== Glycine max LOC100785660 Lysine--tRNA ligase [I1LZI3] ==

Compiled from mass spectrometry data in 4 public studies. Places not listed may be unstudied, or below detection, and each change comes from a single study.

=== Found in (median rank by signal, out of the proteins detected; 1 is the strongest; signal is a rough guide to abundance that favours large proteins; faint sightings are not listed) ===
alternative protein food	#1000 of 4300 (1 study)
miso (microbial community with Glycine max)	#760 of 1200 (1 study)
tofu	#820 of 1300 (1 study)
radicle	#1800 of 3100 (1 study)
leaf	#4900 of 7200 (1 study)